== High-dose AT-0174 and conditioned medium of attached human MDA-MB-453 breast cancer cells ==

AT-0174 blocks both TDO2 and IDO1, the enzymes that convert tryptophan to N-formylkynurenine, which is then hydrolyzed to kynurenine, a ligand of the aryl hydrocarbon receptor. Attached MDA-MB-453 breast cancer cells were treated with 10 µM AT-0174 or DMSO vehicle for 48 hours in DMEM with 10% serum, without a medium change. The spent medium was analyzed by LC-MS in positive ion mode.

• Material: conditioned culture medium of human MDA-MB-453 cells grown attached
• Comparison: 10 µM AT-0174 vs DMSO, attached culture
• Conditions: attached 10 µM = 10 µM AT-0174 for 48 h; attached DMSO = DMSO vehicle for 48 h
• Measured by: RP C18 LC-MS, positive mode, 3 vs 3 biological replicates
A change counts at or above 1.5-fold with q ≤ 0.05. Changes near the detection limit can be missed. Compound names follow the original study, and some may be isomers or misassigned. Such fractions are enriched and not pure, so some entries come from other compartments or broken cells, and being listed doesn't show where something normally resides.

Of 67 compounds compared, none was higher and 2 lower in “attached 10 µM” than in “attached DMSO”.

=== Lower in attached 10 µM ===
Metabolite	Fold	Replicates agreeing
N-Formylkynurenine	1.9-fold	3/3
5-Hydroxyindoleacetic acid	1.7-fold	3/3

N-Formylkynurenine, the direct product of TDO2 and IDO1, falls in the medium as expected from blocking these enzymes. 5-Hydroxyindoleacetic acid, a serotonin-pathway product of tryptophan, also falls, which may reflect broader effects of this tryptophan-mimetic drug on tryptophan handling.